PDZ domain-containing protein (GLYMA_08G124900) in Glycine max

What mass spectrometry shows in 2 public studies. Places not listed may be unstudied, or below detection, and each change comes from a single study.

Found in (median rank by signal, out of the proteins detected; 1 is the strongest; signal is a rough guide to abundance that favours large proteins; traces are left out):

- leaf  #890 of 4000 (2 studies, 490 to 1300)
- leaf (Glycine max with Tetranychus urticae)  #570 of 840 (1 study)

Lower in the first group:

- Tetranychus urticae infestation (21 days) vs not infested — leaves of soybean plants (Glycine max) — 2.9-fold (n=3)